== Sus scrofa XP_003361930.1, NADH dehydrogenase ==

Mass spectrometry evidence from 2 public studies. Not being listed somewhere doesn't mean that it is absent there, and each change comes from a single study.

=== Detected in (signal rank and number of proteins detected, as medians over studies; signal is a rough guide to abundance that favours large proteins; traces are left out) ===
- heart	#280 of 1300 (2 studies, 240 to 330)
- skeletal muscle (thigh)	#520 of 1700 (1 study)
- skeletal muscle (upper arm)	#580 of 1600 (1 study)
- skeletal muscle	#650 of 1800 (2 studies, 550 to 760)
- triceps brachii muscle	#530 of 950 (1 study)
- biceps femoris muscle	#550 of 910 (1 study)

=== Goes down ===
- DMD exon 52 deletion vs wild type, younger than 1 week — skeletal muscle of domestic pigs — 2.1-fold (n=4)